RAB35 Uncharacterized protein, Gallus gallus [Q5F4C5]

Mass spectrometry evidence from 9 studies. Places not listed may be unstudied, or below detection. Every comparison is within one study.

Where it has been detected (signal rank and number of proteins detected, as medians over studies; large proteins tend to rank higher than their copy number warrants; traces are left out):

- chondrogenic micromass culture	rank 930 of 5900 (1 study)
- embryonic fibroblasts	rank 950 of 2300 (1 study)
- brain	rank 1800 of 6300 (1 study)
- midbrain	rank 2100 of 5800 (1 study)
- liver	rank 2900 of 5300 (1 study)
- bursa of Fabricius (Gallus gallus with Reticuloendotheliosis virus)	rank 3000 of 5600 (1 study)
- DT40 cells	rank 3000 of 5100 (2 studies, 2700 to 3200)

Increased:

- chondrogenic micromass cultures from chicken embryonic limb bud chondroprogenitor cells | day 15 vs day 1 of chondrogenic culture | 1.6× (n=3)
- chondrogenic micromass cultures from chicken embryonic limb bud chondroprogenitor cells | day 6 vs day 1 of chondrogenic culture | 1.6× (n=3)

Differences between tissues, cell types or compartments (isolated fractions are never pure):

- Gallus gallus embryo cells | migrasomes (collagen) vs cell body | 2× higher (n=3)